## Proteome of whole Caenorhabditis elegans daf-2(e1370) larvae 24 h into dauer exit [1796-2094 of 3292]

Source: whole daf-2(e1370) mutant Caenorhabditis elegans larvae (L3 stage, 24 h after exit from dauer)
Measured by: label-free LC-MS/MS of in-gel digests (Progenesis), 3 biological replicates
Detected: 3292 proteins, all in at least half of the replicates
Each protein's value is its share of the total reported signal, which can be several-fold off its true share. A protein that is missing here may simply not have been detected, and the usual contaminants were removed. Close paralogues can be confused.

mrpl-50 – Mitochondrial Ribosomal Protein, Large	15 ppm
ttr-36 – TransThyretin-Related family domain	15 ppm
CELE_R13A5.10 – CMP/dCMP-type deaminase domain-containing protein	15 ppm
lon-8 – Protein lon-8	15 ppm, seen in 2 of 3
CELE_W04G3.5 – Uncharacterized protein	15 ppm
tag-123 – Transmembrane 9 superfamily member	15 ppm
CELE_T04A11.1 – Phenazine biosynthesis-like domain-containing protein	15 ppm
Y51H4A.7 – Probable urocanate hydratase	15 ppm
F58H1.3 – Enolase-phosphatase E1	15 ppm
vps-29 – Vacuolar protein sorting-associated protein 29	15 ppm
rab-14 – RAB family	15 ppm
rab-10 – Ras-related protein Rab-10	15 ppm
cdc-5l – Cell Division Cycle related	15 ppm
CELE_Y38E10A.24 – Complex I-B12	15 ppm
hxk-2 – Phosphotransferase	15 ppm
B0035.3 – Macro domain-containing protein	15 ppm
CELE_F27C1.2 – Copper transport protein	15 ppm
ent-1 – Equilibrative Nucleoside Transporter	15 ppm
CELE_Y53G8AR.9 – C3H1-type domain-containing protein	15 ppm
emr-1 – Emerin homolog 1	15 ppm
aakg-2 – AMP-Activated protein Kinase Gamma subunit	15 ppm
C36B7.6 – Cleft lip and palate transmembrane protein 1 homolog	15 ppm
rpl-37.2 – Large ribosomal subunit protein eL37	15 ppm, seen in 2 of 3
saps-1 – Serine/threonine-protein phosphatase 6 regulatory subunit	15 ppm
cul-3 – Cullin-3	15 ppm
gpx-1 – Glutathione peroxidase 1	15 ppm
pat-4 – Integrin-linked protein kinase homolog pat-4	15 ppm
CELE_Y41D4A.5 – Protein-tyrosine-phosphatase	15 ppm
sdz-8 – SKN-1 Dependent Zygotic transcript	14 ppm
CELE_F52E4.5 – Fucose-specific lectin	14 ppm
CELE_F54D5.12 – D-2-hydroxyglutarate dehydrogenase, mitochondrial	14 ppm
cyn-12 – Peptidyl-prolyl cis-trans isomerase	14 ppm
ugt-49 – UDP-glucuronosyltransferase	14 ppm
txdc-9 – Thioredoxin domain-containing protein 9	14 ppm
F54D1.6 – Uncharacterized protein F54D1.6	14 ppm
grd-3 – GRounDhog (Hedgehog-like family)	14 ppm
CELE_Y82E9BR.16 – Major facilitator superfamily (MFS) profile domain-containing protein	14 ppm, seen in 2 of 3
CELE_M60.4 – MARVEL domain-containing protein	14 ppm
frm-9 – FERM domain (Protein4.1-ezrin-radixin-moesin) family	14 ppm, seen in 2 of 3
mrpl-49 – Large ribosomal subunit protein mL49	14 ppm
C08E8.4 – NADAR domain-containing protein	14 ppm
ras-2 – GTP binding protein	14 ppm
rrp-1 – Ribosomal RNA processing protein 1 homolog	14 ppm
swsn-4 – SWI/SNF chromatin remodeling complex core catalytic subunit swsn-4	14 ppm
dyci-1 – DYnein Chain, light Intermediate	14 ppm
cdc-48.3 – ATPase family protein 2 homolog	14 ppm, seen in 2 of 3
R05D3.6 – Putative ATP synthase subunit epsilon, mitochondrial	14 ppm, seen in 2 of 3
soc-2 – Leucine-rich repeat protein soc-2	14 ppm
C47B2.2 – Phosphoribosyltransferase domain-containing protein	14 ppm
CELE_Y43F8B.1 – Prion-like-(Q/N-rich)-domain-bearing protein	14 ppm
pho-1 – Intestinal acid phosphatase	14 ppm
let-268 – Multifunctional procollagen lysine hydroxylase and glycosyltransferase	14 ppm
CELE_T03D8.6 – Gamma-glutamyltransferase	14 ppm
CELE_F10E7.6 – Uncharacterized protein	14 ppm
C46C2.2 – Major facilitator superfamily (MFS) profile domain-containing protein	14 ppm
C35D10.6 – NADP-dependent oxidoreductase domain-containing protein	14 ppm
natc-2 – N-alpha-AcetylTransferase C complex subunit	14 ppm
mcm-6 – DNA replication licensing factor mcm-6	14 ppm
CELE_F56D5.6 – Dentin sialophosphoprotein-like	14 ppm
CELE_K09G1.1 – MARVEL domain-containing protein	14 ppm
abtm-1 – ABC Transporter, Mitochondrial	14 ppm
lsm-4 – Probable U6 snRNA-associated Sm-like protein LSm4	14 ppm
CELE_T02H6.1 – WD_REPEATS_REGION domain-containing protein	14 ppm
daf-31 – N-alpha-acetyltransferase daf-31	14 ppm
gei-8 – Nuclear receptor corepressor 1	14 ppm
map-1 – Methionine aminopeptidase 1	14 ppm
ubc-7 – Probable ubiquitin-conjugating enzyme E2 7	14 ppm
C37H5.13 – Acyl-coenzyme A thioesterase 8	14 ppm
CELE_Y47H9C.7 – Translation initiation factor eIF2B subunit beta	14 ppm
rap-1 – Ras-related protein Rap-1	14 ppm
C11D2.4 – Queuosine 5'-phosphate N-glycosylase/hydrolase	14 ppm
ZK1236.5 – Uncharacterized protein ZK1236.5	14 ppm
F10G2.1 – UPF0376 protein F10G2.1	14 ppm
ugt-12 – UDP-GlucuronosylTransferase	14 ppm
bca-2 – Carbonic anhydrase	14 ppm
ttr-44 – TransThyretin-Related family domain	13 ppm
mpdu-1 – Mannose-P-dolichol utilization defect 1 protein homolog	13 ppm
ggtb-1 – Probable geranylgeranyl transferase type-2 subunit beta	13 ppm
cls-2 – CLASP family of microtubule-binding proteins	13 ppm
mrps-18C – Large ribosomal subunit protein uL3m	13 ppm
CELE_W07E11.1 – glutamate synthase (NADH)	13 ppm
ekl-6 – RTP1_C1 domain-containing protein	13 ppm
dhs-18 – DeHydrogenases, Short chain	13 ppm
vps-32.1 – Related to yeast Vacuolar Protein Sorting factor	13 ppm
CELE_T28D6.7 – START domain-containing protein 10	13 ppm
CELE_K10D6.2 – Clc-like protein	13 ppm, seen in 2 of 3
ZK1320.3 – Uncharacterized protein ZK1320.3	13 ppm, seen in 2 of 3
mrpl-2 – Mitochondrial Ribosomal Protein, Large	13 ppm
CELE_K11H12.7 – Protein sleepless	13 ppm
CELE_M03F8.3 – Pre-mRNA-splicing factor Syf1/CRNKL1-like C-terminal HAT-repeats domain-containing protein	13 ppm
C18C4.5 – GRIP domain-containing protein	13 ppm
ran-5 – Associated with RAN (Nuclear import/export) function	13 ppm
nxt-1 – NTF2-related eXporT protein	13 ppm
mpc-2 – Probable mitochondrial pyruvate carrier 2	13 ppm
unc-57 – Endophilin-A homolog	13 ppm
nath-10 – RNA cytidine acetyltransferase	13 ppm
mrps-30 – Mitochondrial Ribosomal Protein, Small	13 ppm
eppl-1 – Ethanolamine-phosphate phospho-lyase homolog 1	13 ppm
dhp-1 – Dihydropyrimidinase 1	13 ppm
swsn-6 – SWI/SNF nucleosome remodeling complex component	13 ppm
CELE_W07E6.2 – NLE domain-containing protein	13 ppm
faah-4 – Monoglyceride lipase faah-4	13 ppm
CELE_W03F9.4 – Choline/carnitine acyltransferase domain-containing protein	13 ppm, seen in 2 of 3
mrpl-38 – Mitochondrial Ribosomal Protein, Large	13 ppm
C01B10.3 – Endonuclease/exonuclease/phosphatase family protein	13 ppm
emc-3 – EMC Endoplasmic Membrane protein Complex (Yeast EMC) homolog	13 ppm
stam-1 – Signal transducing adapter molecule 1	13 ppm
epn-1 – EPsiN (Endocytic protein) homolog	13 ppm
ppk-2 – PIP Kinase	13 ppm
sptl-2 – Serine palmitoyltransferase 2	13 ppm
elpc-1 – Elongator complex protein 1	13 ppm
CELE_T02B5.1 – Carboxylic ester hydrolase	13 ppm
cdh-12 – CaDHerin family	13 ppm
inx-12 – Innexin-12	13 ppm
T24H10.1 – Putative transcription elongation factor S-II	13 ppm
trpp-3 – Trafficking protein particle complex subunit 3 homolog	13 ppm
ketn-1 – Kettin homolog	13 ppm
nucb-1 – NUCleoBindin homolog	13 ppm
gop-3 – SAM50-like protein gop-3	13 ppm
spp-13 – SaPosin-like Protein family	13 ppm
cyk-3 – Ubiquitin carboxyl-terminal hydrolase cyk-3	13 ppm
rfp-1 – E3 ubiquitin-protein ligase bre-1	13 ppm
npp-1 – Nuclear Pore complex Protein	13 ppm, seen in 2 of 3
CELE_Y18H1A.4 – Histidine phosphatase family protein	12 ppm
CELE_T13H5.4 – Matrin-type domain-containing protein	12 ppm
CELE_F44E7.9 – Rab5-interacting protein	12 ppm
tag-72 – mRNA cap guanine-N(7) methyltransferase	12 ppm
CELE_ZK858.6 – Transmembrane 9 superfamily member	12 ppm
rnst-2 – Ribonuclease T2 protein rnst-2	12 ppm
far-3 – Fatty Acid/Retinol binding protein	12 ppm
CELE_M106.3 – Prostaglandin reductase 2	12 ppm
ugt-1 – UDP-GlucuronosylTransferase	12 ppm
arrd-14 – ARRestin Domain protein	12 ppm
CELE_ZK418.2 – BTB domain-containing protein	12 ppm
C56A3.5 – Leucine-rich repeat-containing protein	12 ppm
clec-83 – C-type LECtin	12 ppm
CELE_F47B7.2 – Sulfhydryl oxidase	12 ppm
CELE_F40F8.1 – UMP-CMP kinase	12 ppm
arl-8 – ADP-ribosylation factor-like protein 8B	12 ppm
dhs-14 – DeHydrogenases, Short chain	12 ppm
cpn-1 – CPN-1	12 ppm
fmo-1 – Dimethylaniline monooxygenase	12 ppm
rskn-2 – Putative ribosomal protein S6 kinase alpha-2	12 ppm
clec-180 – C-type lectin domain-containing protein 180	12 ppm
CELE_F30F8.9 – Letm1 RBD domain-containing protein	12 ppm
nduo-4 – NADH-ubiquinone oxidoreductase chain 4	12 ppm
mrps-35 – Mitochondrial Ribosomal Protein, Small	12 ppm
C05D11.5 – Putative hydroxypyruvate isomerase	12 ppm
C41A3.1 – Fatty acid synthase	12 ppm, seen in 2 of 3
unc-11 – Phosphatidylinositol-binding clathrin assembly protein unc-11	12 ppm
mrpl-45 – Large ribosomal subunit protein mL45	12 ppm
spp-10 – SaPosin-like Protein family	12 ppm
ufc-1 – Ubiquitin-fold modifier-conjugating enzyme 1	12 ppm
pat-6 – Paralyzed arrest at two-fold protein 6	12 ppm
gldi-11 – SURF6 homolog gldi-11	12 ppm
CELE_F56D3.1 – Apple domain-containing protein	12 ppm
clec-66 – C-type LECtin	12 ppm
poml-3 – PON (Paraoxonase) and MEC-6 Like	12 ppm
lron-9 – ELRR (Extracellular Leucine-Rich Repeat) ONly	12 ppm
CELE_F45F2.9 – 5'-deoxynucleotidase HDDC2	12 ppm
csn-2 – COP9 signalosome complex subunit 2	12 ppm
daf-15 – Raptor N-terminal CASPase-like domain-containing protein	12 ppm
trd-1 – Tetratricopeptide repeat-containing protein trd-1	12 ppm
B0361.3 – Uncharacterized protein B0361.3	12 ppm
mrps-15 – Small ribosomal subunit protein uS15m	12 ppm
CELE_Y52E8A.3 – protein-disulfide reductase	12 ppm
smc-3 – Structural maintenance of chromosomes protein 3	12 ppm
CELE_T28A11.2 – T20D4.11-like domain-containing protein	12 ppm
vab-10 – Spectrin beta chain	12 ppm
CELE_Y47A7.1 – TPR_REGION domain-containing protein	12 ppm
hrde-1 – Argonaute protein hrde-1	12 ppm
let-363 – Target of rapamycin homolog	12 ppm
strl-1 – STeroidogenic acute Regulatory protein Like	12 ppm
gck-3 – Germinal center kinase 3	12 ppm
CELE_Y76B12C.3 – Selenoprotein F	12 ppm
CELE_R07E5.7 – Uncharacterized protein	12 ppm, seen in 2 of 3
dcn-1 – Defective in cullin neddylation protein 1	12 ppm
CELE_T22B11.4 – Protein kinase domain-containing protein	12 ppm
mrps-33 – Mitochondrial Ribosomal Protein, Small	12 ppm
CELE_Y45F10D.7 – WD_REPEATS_REGION domain-containing protein	12 ppm
rme-8 – Endocytosis protein RME-8	12 ppm, seen in 2 of 3
exos-4.2 – EXOSome (Multiexonuclease complex) component	12 ppm
CELE_F07E5.5 – CCHC-type domain-containing protein	12 ppm
CELE_Y105C5B.5 – DUF4440 domain-containing protein	12 ppm, seen in 2 of 3
ubr-4 – UBR E3 ubiquitin ligase homolog	12 ppm
CELE_R08E5.3 – Methyltransferase domain-containing protein	11 ppm, seen in 2 of 3
chpf-1 – Calcineurin-like EF-Hand Protein Family member	11 ppm
tth-1 – Thymosin beta	11 ppm, seen in 2 of 3
acdh-13 – Acyl CoA DeHydrogenase	11 ppm
mrpl-9 – Mitochondrial Ribosomal Protein, Large	11 ppm
png-1 – Peptide-N(4)-(N-acetyl-beta-glucosaminyl)asparagine amidase	11 ppm
prmt-3 – PRotein arginine MethylTransferase	11 ppm
glt-1 – Excitatory amino acid transporter	11 ppm
tufm-2 – Mitochondrial elongation factor Tu homologue	11 ppm, seen in 2 of 3
CELE_W05H9.1 – Lysosome-Related Organelle protein	11 ppm
dhs-15 – DeHydrogenases, Short chain	11 ppm
rep-1 – Rab proteins geranylgeranyltransferase component A 1	11 ppm
pfkb-1.2 – 6-phosphofructo-2-kinase/fructose-2,6-bisphosphatase	11 ppm
dhs-20 – DeHydrogenases, Short chain	11 ppm
ram-2 – Nematode cuticle collagen N-terminal domain-containing protein	11 ppm
C04H5.1 – Multifunctional methyltransferase subunit TRM112-like protein	11 ppm
rnh-1.0 – ribonuclease H	11 ppm
vars-1 – Valyl Amino-acyl tRNA Synthetase	11 ppm
clec-52 – C-type LECtin	11 ppm, seen in 2 of 3
CELE_F21D5.1 – Phosphoacetylglucosamine mutase	11 ppm
CELE_Y34B4A.6 – DUF19 domain-containing protein	11 ppm, seen in 2 of 3
clec-51 – C-type LECtin	11 ppm
CELE_ZK1025.2 – Uncharacterized protein	11 ppm
cyn-15 – CYclophyliN	11 ppm
uba-2 – SUMO-activating enzyme subunit uba-2	11 ppm
cdh-7 – CaDHerin family	11 ppm
mon-2 – Monensin-resistant homolog 2	11 ppm
mrpl-39 – Mitochondrial Ribosomal Protein, Large	11 ppm
apm-1 – AdaPtin, Mu/medium chain (Clathrin associated complex)	11 ppm
F23B12.7 – Uncharacterized protein F23B12.7	11 ppm
cash-1 – CKA And Striatin Homolog	11 ppm
cdk-1 – Cyclin-dependent kinase 1	11 ppm
nprt-1 – Nicotinate phosphoribosyltransferase	11 ppm
odc-1 – Ornithine decarboxylase	11 ppm
ckb-2 – Choline kinase B2	11 ppm
sftb-6 – Splicing factor 3B subunit 6-like protein	11 ppm
nbet-1 – BET1 homolog	11 ppm
CELE_R04B5.5 – Sorbitol dehydrogenase	11 ppm
mrpl-19 – Large ribosomal subunit protein bL19m	11 ppm
rde-12 – DEAD-box ATP-dependent RNA helicase rde-12	11 ppm
CELE_Y17G7B.3 – hydroxyacylglutathione hydrolase	11 ppm
myo-5 – MYOsin heavy chain structural genes	11 ppm
ZK512.4 – Signal recognition particle 9 kDa protein	11 ppm
ubxn-1 – UBX domain-containing protein 1	11 ppm, seen in 2 of 3
CELE_F46C5.9 – WD_REPEATS_REGION domain-containing protein	11 ppm
mboa-3 – Lysophospholipid acyltransferase	11 ppm
CELE_T01C8.2 – PHB domain-containing protein	11 ppm
cmtr-1 – Cap-specific mRNA (nucleoside-2'-O-)-methyltransferase 1	11 ppm
glod-4 – Glyoxalase 1	11 ppm
mrps-11 – Mitochondrial Ribosomal Protein, Small	11 ppm
CELE_Y65B4A.8 – Cytidyltransferase-like domain-containing protein	11 ppm
aqp-7 – AQuaPorin or aquaglyceroporin related	11 ppm
msi-1 – RNA-binding protein Musashi homolog 1	11 ppm
CELE_Y71H2AM.20 – Serine/threonine-protein phosphatase 2A activator	11 ppm
mrpl-40 – Mitochondrial Ribosomal Protein, Large	11 ppm
tbc-14 – TBC (Tre-2/Bub2/Cdc16) domain family	11 ppm
K12H4.3 – Ribosome biogenesis protein BRX1 homolog	11 ppm
CELE_W07G4.3 – Protein kinase domain-containing protein	11 ppm
CELE_F20A1.1 – Secreted protein	11 ppm, seen in 2 of 3
phip-1 – Protein HIstidine Phosphatase	11 ppm
smk-1 – SMEK (Dictyostelium Suppressor of MEK null) homolog	11 ppm
lsm-6 – LSM Sm-like protein	10 ppm
rpoa-2 – DNA-directed RNA polymerase I subunit RPA2 homolog	10 ppm
CELE_Y56A3A.7 – Homeobox protein cut-like	10 ppm
dcap-1 – mRNA-decapping enzyme 1	10 ppm
CELE_T27A10.6 – Uncharacterized protein	10 ppm
CELE_Y37A1B.5 – Methanethiol oxidase	10 ppm
hpo-27 – Maestro heat-like repeat-containing protein family member 1 homolog	10 ppm
CELE_T05C3.6 – PLD phosphodiesterase domain-containing protein	10 ppm, seen in 2 of 3
CELE_Y45G5AL.1 – Late endosomal/lysosomal adaptor and MAPK and MTOR activator 1	10 ppm
mrpl-13 – Mitochondrial Ribosomal Protein, Large	10 ppm, seen in 2 of 3
amph-1 – AMPHiphysin homolog	10 ppm
ced-10 – Ras-related protein ced-10	10 ppm
abu-13 – Activated in Blocked Unfolded protein response	10 ppm
hyl-2 – Ceramide synthase hyl-2	10 ppm
rsl-24D1 – Probable ribosome biogenesis protein RLP24	10 ppm
CELE_F25G6.9 – Signal recognition particle 14 kDa protein	10 ppm
rsp-2 – Probable splicing factor, arginine/serine-rich 2	10 ppm
dlg-1 – Disks large homolog 1	10 ppm
pmk-1 – Mitogen-activated protein kinase pmk-1	10 ppm
dhs-24 – DeHydrogenases, Short chain	10 ppm
CELE_K08B12.1 – Fungal lipase-type domain-containing protein	10 ppm
tag-96 – Galactokinase	10 ppm
exos-2 – Exosome complex component RRP4 homolog	10 ppm
ipla-1 – Intracellular phospholipase A1	10 ppm
prx-14 – PeRoXisome assembly factor	10 ppm
nduo-1 – NADH-ubiquinone oxidoreductase chain 1	10 ppm
eea-1 – EEA1	10 ppm
C05D2.8 – DUF3598 domain-containing protein	10 ppm
CELE_F13D11.4 – NAD-dependent epimerase/dehydratase domain-containing protein	10 ppm
alp-1 – ALP/Enigma encoding	10 ppm
F27D4.4 – Zinc finger CCCH domain-containing protein 15 homolog	10 ppm
CELE_Y97E10AR.6 – BSD domain-containing protein	10 ppm
sec-16A.1 – Protein transport protein sec-16A.1	10 ppm
inx-16 – Innexin-16	10 ppm
hmg-11 – HMG	10 ppm
kynu-1 – Kynureninase	9.9 ppm
ttr-35 – TransThyretin-Related family domain	9.9 ppm
CELE_T10B5.3 – Small-subunit processome Utp12 domain-containing protein	9.9 ppm
Y18D10A.9 – Probable cytosolic iron-sulfur protein assembly protein CIAO1 homolog	9.9 ppm
hcf-1 – Host cell factor homolog hcf-1	9.8 ppm
C08F8.9 – Uncharacterized protein	9.8 ppm, seen in 2 of 3
acox-1.4 – Acyl-coenzyme A oxidase acox-1.4	9.8 ppm
clec-1 – C-type LECtin	9.8 ppm
CELE_F19F10.3 – DUF4440 domain-containing protein	9.8 ppm
CELE_F13C5.2 – Bromo domain-containing protein	9.8 ppm
CELE_Y39B6A.3 – Iron-sulfur cluster assembly 1 homolog, mitochondrial	9.7 ppm
hgrs-1 – Hepatocyte Growth factor-Regulated TK Substrate (HRS) family	9.7 ppm
cogc-4 – Conserved oligomeric Golgi complex subunit 4	9.7 ppm
hda-1 – Histone deacetylase 1	9.7 ppm
gln-1 – GLutamiNe synthetase (Glutamate-ammonia ligase)	9.7 ppm
tba-8 – Tubulin alpha-8 chain	9.7 ppm
plc-4 – Phosphoinositide phospholipase C	9.7 ppm
CELE_K05C4.5 – WD_REPEATS_REGION domain-containing protein	9.7 ppm